## ER membrane protein complex subunit 3 (C4B63_13g130), Trypanosoma cruzi

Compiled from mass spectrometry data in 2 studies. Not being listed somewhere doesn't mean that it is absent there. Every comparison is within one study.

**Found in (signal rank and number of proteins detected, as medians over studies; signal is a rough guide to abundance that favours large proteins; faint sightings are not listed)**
trypomastigotes — no. 1400 of 2300 (1 study)
cultured cells — no. 1900 of 3200 (1 study)

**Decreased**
Trypanosoma cruzi Sylvio X10 metacyclic trypomastigotes purified from culture vs Trypanosoma cruzi Sylvio X10 epimastigotes from axenic culture; metacyclic trypomastigotes vs epimastigotes: 1.7× (n=4)
Trypanosoma cruzi Sylvio X10 amastigotes purified from infected H9-C2 cardiomyocyte cultures vs Trypanosoma cruzi Sylvio X10 epimastigotes from axenic culture; amastigotes vs epimastigotes: 1.9× (n=4)